Sbk1 Serine/threonine-protein kinase SBK1 in Mus musculus

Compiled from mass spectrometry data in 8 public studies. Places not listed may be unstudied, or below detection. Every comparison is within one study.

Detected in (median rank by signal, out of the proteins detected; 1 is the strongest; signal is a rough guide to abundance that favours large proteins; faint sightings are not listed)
- Purkinje cells [no. 1500 of 2600 (1 study)]
- embryonic cerebral cortex [no. 3400 of 6200 (2 studies, 3300 to 3500)]
- heart left ventricle [no. 3100 of 5000 (1 study)]

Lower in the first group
- anti-CD40 + IL-4 (40 h) vs naive, in B cells purified from lymph nodes of adult C57BL/6 mice: quantified only in naive (n=3)
- anti-IgM + anti-CD40 (40 h) vs naive, in B cells purified from lymph nodes of adult C57BL/6 mice: quantified only in naive (n=3)
- anti-IgM + IL-4 (40 h) vs naive, in B cells purified from lymph nodes of adult C57BL/6 mice: quantified only in naive (n=3)
- Pkp2 conditional knockout vs control, in right ventricle of mice: 1.7-fold (n=5)

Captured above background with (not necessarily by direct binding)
- PSD95 intrabody-TurboID vs control TurboID, wild-type mice, 1 month, in biotinylated proteins captured from hippocampal CA1 pyramidal neurons of mice: quantified only in WT 1m PSD95 (n=4)
- PSD95 intrabody-TurboID vs control TurboID, wild-type mice, 6 months, in biotinylated proteins captured from hippocampal CA1 pyramidal neurons of mice: quantified only in WT 6m PSD95 (n=4)
- PSD95 intrabody-TurboID vs control TurboID, AppNL-G-F mice, 6 months, in biotinylated proteins captured from hippocampal CA1 pyramidal neurons of mice: quantified only in APP 6m PSD95 (n=4)
- PSD95-TurboID in stratum oriens vs control TurboID, in biotinylated proteins captured from hippocampal CA1 of mice: quantified only in Stratum oriens (n=4)
- PSD95-TurboID in stratum radiatum vs control TurboID, in biotinylated proteins captured from hippocampal CA1 of mice: quantified only in Stratum radiatum (n=4)

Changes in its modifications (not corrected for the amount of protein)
- Y64 phosphotyrosine (Q8QZX0): Fgfr2 lacking exon 18 vs full-length Fgfr2, in mouse NMuMG mammary epithelial cells stably expressing the indicated construct: 2.5-fold lower (n=3)